## Aflatoxin B1 aldehyde reductase member 2 (Akr7a2) in Mus musculus [Q8CG76] (entries 1 to 218 of 436)

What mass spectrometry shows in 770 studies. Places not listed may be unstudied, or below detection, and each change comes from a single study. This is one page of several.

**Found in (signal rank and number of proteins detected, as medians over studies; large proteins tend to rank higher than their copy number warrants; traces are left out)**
  late 1-cell embryo: rank 160 of 5200 (2 studies, 160 to 170)
  late 2-cell embryo: rank 170 of 5200 (2 studies, 160 to 180)
  MII oocytes: rank 170 of 3800 (4 studies, 150 to 210)
  kidney: rank 240 of 4800 (28 studies, middle half 190 to 370)
  germinal vesicle oocytes: rank 250 of 3800 (2 studies, 250 to 260)
  2-cell embryo: rank 230 of 1800 (2 studies, 220 to 230)
  8-cell embryo: rank 240 of 1900 (4 studies, 160 to 250)
  4-cell embryo: rank 230 of 1700 (4 studies, 160 to 250)
  sperm: rank 360 of 4200 (3 studies, 300 to 450)
  1-cell embryo: rank 260 of 2000 (2 studies, 240 to 280)
  reprogrammed hepatocytes: rank 360 of 3800 (1 study)
  spermatocytes: rank 500 of 7000 (1 study)
  metaphase II oocytes: rank 240 of 1600 (1 study)
  morula: rank 300 of 2400 (4 studies, 180 to 630)
  liver: rank 420 of 4500 (96 studies, middle half 330 to 580)
  primary hepatocytes: rank 520 of 4900 (2 studies, 460 to 580)
  oocytes: rank 350 of 2000 (8 studies, middle half 210 to 500)
  full-grown oocytes: rank 440 of 3200 (2 studies, 200 to 680)
  sublingual gland: rank 500 of 3900 (1 study)
  oocytes and preimplantation embryos: rank 410 of 2600 (1 study)
  submandibular gland: rank 500 of 3900 (1 study)
  C2C12 myoblasts: rank 340 of 1700 (1 study)
  left ventricle: rank 580 of 4700 (6 studies, 430 to 790)
  rectus femoris muscle: rank 440 of 2700 (1 study)
  astrocytes: rank 700 of 6800 (2 studies, 490 to 910)
  right ventricle: rank 590 of 4800 (4 studies, 420 to 780)
  hepatocytes: rank 530 of 3900 (5 studies, 290 to 940)
  heart infarct border zone: rank 470 of 2900 (1 study)
  intestinal organoids: rank 590 of 4600 (3 studies, 500 to 790)
  pancreas: rank 730 of 7000 (3 studies, 510 to 790)
  kidney (Mus musculus with Mouse kidney parvovirus): rank 400 of 2100 (1 study)
  cortical astrocytes: rank 720 of 6500 (1 study)
  cardiomyocytes: rank 380 of 1800 (3 studies, 330 to 450)
  primary neurons: rank 880 of 9200 (1 study)
  heart left ventricle: rank 500 of 2900 (7 studies, 400 to 970)
  marginal zone B cells: rank 660 of 4900 (1 study)
  splenic marginal zone B cells: rank 660 of 4900 (1 study)
  ovary: rank 790 of 6900 (2 studies, 760 to 830)
  heart: rank 580 of 3500 (34 studies, middle half 470 to 720)
  blastocyst: rank 650 of 4200 (5 studies, 400 to 2300)
  visceral adipose tissue: rank 810 of 6300 (2 studies, 580 to 1000)
  testis: rank 760 of 5500 (8 studies, middle half 630 to 910)
  muscle: rank 610 of 3500 (1 study)
  triceps brachii muscle: rank 470 of 2000 (1 study)
  round spermatids: rank 830 of 6100 (2 studies, 740 to 920)
  proximal colon: rank 820 of 5900 (1 study)
  kidney tubules: rank 830 of 6100 (2 studies, 830 to 840)
  left atrium: rank 780 of 5300 (2 studies, 710 to 850)
  NSC-34 cells: rank 860 of 6300 (1 study)
  cecum: rank 710 of 4200 (1 study)
  jejunum: rank 660 of 3600 (3 studies, 430 to 860)
  kidney cortex: rank 460 of 1700 (2 studies, 200 to 720)
  brown adipose tissue: rank 730 of 4300 (11 studies, middle half 580 to 940)
  distal colon: rank 870 of 6000 (1 study)
  intestine: rank 880 of 6000 (4 studies, 560 to 1500)
  right atrium: rank 860 of 5500 (2 studies, 820 to 890)
  glomerulus: rank 760 of 4200 (5 studies, 340 to 1400)
  thalamus: rank 1100 of 8800 (1 study)
  gastrocnemius muscle: rank 670 of 3100 (6 studies, 460 to 1000)
  pancreatic cancer organoids: rank 880 of 5100 (1 study)
  epididymal white adipose tissue: rank 860 of 4800 (5 studies, 240 to 1900)
  nucleus pulposus: rank 810 of 4300 (1 study)
  ileum: rank 750 of 3600 (2 studies, 590 to 910)
  intestinal epithelial cells: rank 1100 of 7300 (1 study)
  soleus muscle: rank 750 of 3500 (8 studies, middle half 480 to 880)
  subcutaneous adipose tissue: rank 1000 of 6200 (2 studies, 960 to 1100)
  Paneth cells: rank 880 of 4600 (1 study)
  extensor digitorum longus muscle: rank 770 of 3400 (2 studies, 760 to 780)
  pancreatic epithelial cells: rank 990 of 5400 (1 study)
  embryo: rank 990 of 5400 (2 studies, 300 to 1700)
  posterior presomitic mesoderm: rank 1200 of 7400 (1 study)
  cultured microglia: rank 1100 of 7000 (1 study)
  brainstem: rank 970 of 5000 (2 studies, 600 to 1300)
  gastric epithelial cells: rank 920 of 4400 (1 study)
  peripheral nerve: rank 760 of 2900 (1 study)
  Paneth cells (Mus musculus with Salmonella enterica): rank 950 of 4600 (1 study)
  diaphragm: rank 1100 of 6100 (1 study)
  reticulocytes: rank 710 of 2500 (1 study)
  colon crypt stem cells: rank 570 of 1600 (1 study)
  type II pneumocytes: rank 590 of 1600 (1 study)
  lens fiber cells: rank 700 of 2300 (1 study)
  renal proximal tubule cells: rank 660 of 2000 (1 study)
  cortical cultures (Mus musculus with Human alphaherpesvirus 1): rank 940 of 4100 (1 study)
  thoracic aorta: rank 1300 of 7900 (1 study)
  anterior presomitic mesoderm: rank 1300 of 7500 (1 study)
  somites: rank 1300 of 7500 (1 study)
  skeletal muscle: rank 860 of 3200 (16 studies, middle half 700 to 1000)
  hypothalamus: rank 960 of 3900 (9 studies, middle half 730 to 1200)
  olfactory bulb: rank 920 of 3600 (3 studies, 800 to 3300)
  stomach: rank 1300 of 7700 (3 studies, 1000 to 1800)
  CGR8 cells: rank 1200 of 6000 (1 study)
  large intestine: rank 1300 of 7300 (1 study)
  cardiac outflow tract: rank 1200 of 6200 (1 study)
  podocytes: rank 1200 of 5500 (2 studies, 940 to 1400)
  alveolar type 2 cells: rank 970 of 3700 (1 study)
  small intestine: rank 1200 of 6000 (2 studies, 1100 to 1400)
  forebrain: rank 1400 of 7600 (1 study)
  tibialis anterior muscle: rank 720 of 2000 (3 studies, 510 to 750)
  spinal cord: rank 930 of 3300 (6 studies, 600 to 1500)
  N9 microglia: rank 1300 of 6300 (1 study)
  cortical thymic epithelial cells: rank 890 of 2900 (1 study)
  brain endothelial cells: rank 1100 of 4300 (5 studies, 1000 to 1800)
  quadriceps muscle: rank 920 of 3100 (3 studies, 750 to 1100)
  colon epithelial cells: rank 1300 of 5800 (4 studies, 1100 to 3700)
  glomeruli: rank 1600 of 9700 (1 study)
  small intestine epithelium: rank 1100 of 4200 (2 studies, 910 to 1300)
  retina: rank 1000 of 3800 (14 studies, middle half 900 to 1200)
  B cells: rank 1300 of 6000 (3 studies, 1200 to 4300)
  colon absorptive progenitor cells: rank 680 of 1600 (1 study)
  hippocampal neurons: rank 1400 of 7300 (2 studies, 1100 to 1700)
  spermatogonia: rank 1300 of 5900 (2 studies, 1200 to 1500)
  gonadal adipose tissue: rank 1400 of 6400 (1 study)
  cortical cultures: rank 1100 of 4200 (1 study)
  corpus callosum: rank 1200 of 5100 (2 studies, 950 to 1500)
  cancer-associated fibroblasts: rank 1300 of 5500 (1 study)
  pancreatic islets: rank 1300 of 5700 (6 studies, 740 to 1500)
  hippocampal graft (Homo sapiens with Mus musculus): rank 1500 of 7600 (1 study)
  Th2 cells: rank 1500 of 7200 (2 studies, 790 to 2200)
  spinal cord macrophages: rank 1600 of 8400 (1 study)
  spleen B cells: rank 1400 of 5900 (2 studies, 1100 to 1600)
  cochlea: rank 650 of 1300 (1 study)
  adipose tissue: rank 1500 of 6500 (1 study)
  BMA3.1A7 cells: rank 1300 of 5500 (1 study)
  Neuro-2a cells: rank 1300 of 5200 (4 studies, 780 to 1900)
  colon (Mus musculus with Citrobacter rodentium): rank 1200 of 4700 (1 study)
  orthotopic ovarian tumor: rank 560 of 930 (1 study)
  J774A.1 cells: rank 1400 of 5900 (1 study)
  neural retina: rank 1500 of 6200 (2 studies, 1200 to 1700)
  splenic red pulp macrophages: rank 1500 of 6400 (1 study)
  immortalized macrophages: rank 1300 of 4900 (1 study)
  superior mesenteric artery: rank 920 of 2400 (1 study)
  mini-oocytes: rank 1500 of 6000 (1 study)
  calvarial osteoblasts: rank 1300 of 4800 (1 study)
  hematopoietic progenitor cells: rank 1600 of 6600 (1 study)
  colon enterocytes: rank 740 of 1500 (1 study)
  lung tumor: rank 1400 of 5000 (2 studies, 1200 to 1600)
  brain: rank 1400 of 5300 (41 studies, middle half 1100 to 1700)
  induced regulatory T cells: rank 1200 of 3800 (1 study)
  GT1-7 cells: rank 1200 of 3700 (1 study)
  aorta: rank 1300 of 4400 (3 studies, 1200 to 2100)
  cardiac endothelial cells: rank 910 of 2100 (1 study)
  Purkinje cells: rank 1000 of 2600 (1 study)
  sciatic nerve: rank 1500 of 5500 (6 studies, 850 to 1700)
  subcutaneous white adipose tissue: rank 1600 of 6100 (3 studies, 1200 to 2200)
  lung: rank 1500 of 5800 (17 studies, middle half 1200 to 1900)
  skeletal muscle fibers: rank 860 of 1800 (1 study)
  hippocampus: rank 1300 of 4200 (44 studies, middle half 1100 to 1500)
  Hepa 1-6 cells: rank 1800 of 7800 (1 study)
  lens: rank 1100 of 3100 (2 studies, 940 to 1300)
  preCFU-E bone marrow progenitors: rank 1400 of 4400 (1 study)
  cortex: rank 1200 of 3400 (4 studies, 300 to 1300)
  neocortex: rank 1500 of 5100 (1 study)
  EpH4 cells: rank 870 of 1800 (1 study)
  circle of Willis: rank 1300 of 4000 (1 study)
  activated B cells: rank 1800 of 7800 (2 studies, 1300 to 2300)
  thymus: rank 1800 of 7800 (3 studies, 1600 to 2000)
  neuroblastoma tumor: rank 1900 of 8200 (2 studies, 1700 to 2100)
  kidney glomerulus: rank 2000 of 8800 (1 study)
  fetal liver HSPCs: rank 1300 of 3800 (1 study)
  peritoneal mast cells: rank 1400 of 4700 (1 study)
  prostate: rank 1200 of 3100 (2 studies, 1100 to 1200)
  alveolar macrophages: rank 1300 of 4000 (1 study)
  flexor digitorum brevis muscle: rank 870 of 1700 (1 study)
  bone marrow-derived dendritic cells: rank 1200 of 3200 (1 study)
  nucleus accumbens: rank 860 of 1600 (3 studies, 850 to 870)
  cortical neurons (Mus musculus with West Nile virus): rank 1500 of 4800 (1 study)
  peritoneal exudate cells: rank 1500 of 4700 (1 study)
  C2C12 cells: rank 1700 of 6100 (2 studies, 1000 to 2300)
  microglia: rank 1700 of 6000 (9 studies, middle half 1300 to 1800)
  head: rank 1700 of 5800 (1 study)
  embryonic cerebral cortex: rank 1700 of 6200 (2 studies, 1300 to 2100)
  ileum (Mus musculus with Schistosoma mansoni): rank 710 of 1100 (1 study)
  cerebral cortex: rank 1500 of 4500 (15 studies, middle half 1200 to 2000)
  urine: rank 980 of 2000 (1 study)
  neural stem cells: rank 1400 of 4000 (3 studies, 1200 to 1900)
  prefrontal cortex: rank 1700 of 5600 (4 studies, 790 to 2700)
  skin fibroblasts: rank 1600 of 5400 (1 study)
  spleen: rank 1900 of 7500 (9 studies, middle half 1300 to 2200)
  Y1 cells: rank 1300 of 3400 (1 study)
  IMG microglial cells: rank 2000 of 7700 (2 studies, 1600 to 2300)
  pericytes: rank 1600 of 5000 (1 study)
  midbrain: rank 1600 of 5100 (1 study)
  spleen T cells: rank 1300 of 3300 (1 study)
  cortical neurons: rank 1600 of 5200 (8 studies, middle half 1500 to 1800)
  cerebellum: rank 1400 of 3600 (11 studies, middle half 1200 to 1500)
  naive CD4+ T cells: rank 1400 of 3800 (3 studies, 810 to 1600)
  B16 cells: rank 1700 of 5600 (1 study)
  retinal progenitor cells: rank 1600 of 4700 (1 study)
  immortalized bone marrow-derived macrophages: rank 1600 of 5100 (3 studies, 1400 to 2200)
  C2C12 myotubes: rank 1400 of 3700 (4 studies, 1200 to 2000)
  3T3-L1 adipocytes: rank 1300 of 3000 (1 study)
  cerebrospinal fluid: rank 1200 of 2500 (2 studies, 1100 to 1200)
  small cell lung cancer cells: rank 1800 of 5700 (1 study)
  colon: rank 1400 of 3400 (11 studies, middle half 1200 to 1500)
  Hoxb8 progenitor cells: rank 1600 of 4800 (1 study)
  dentate gyrus granule cell layer: rank 1400 of 3700 (1 study)
  T cells: rank 1800 of 6100 (3 studies, 1700 to 3600)
  peritoneal macrophages: rank 1900 of 6800 (1 study)
  mesangial cells: rank 1400 of 3500 (1 study)
  mixed forebrain culture: rank 1400 of 3300 (1 study)
  LM3 cells: rank 1800 of 5800 (1 study)
  muscle stem cells: rank 1800 of 5900 (2 studies, 1300 to 2300)
  B16-F10 cells: rank 2100 of 7400 (1 study)
  dorsal root ganglion: rank 2100 of 7900 (3 studies, 1700 to 3200)
  striatum: rank 1700 of 5100 (9 studies, middle half 1300 to 1800)
  neural progenitor cells: rank 1600 of 4600 (2 studies, 1400 to 1900)
  mast cells: rank 2000 of 6600 (1 study)
  glomerular endothelial cells: rank 1500 of 4000 (1 study)
  blood progenitor cells: rank 2200 of 8300 (1 study)
  lung fibroblasts: rank 2100 of 7100 (1 study)
  kidney abscess (Mus musculus with Staphylococcus aureus): rank 1100 of 2100 (1 study)
  colonic mucus: rank 980 of 1500 (1 study)
  hippocampal CA pyramidal cell layer: rank 1600 of 3800 (1 study)
  forepaw: rank 1500 of 3500 (1 study)
  liver-recruited macrophages: rank 1700 of 4600 (1 study)
  BV-2 cells: rank 2000 of 6100 (4 studies, 1700 to 2600)
  primary myoblasts: rank 1800 of 5000 (2 studies, 1800 to 1900)
  MutuDC cells: rank 2100 of 6400 (1 study)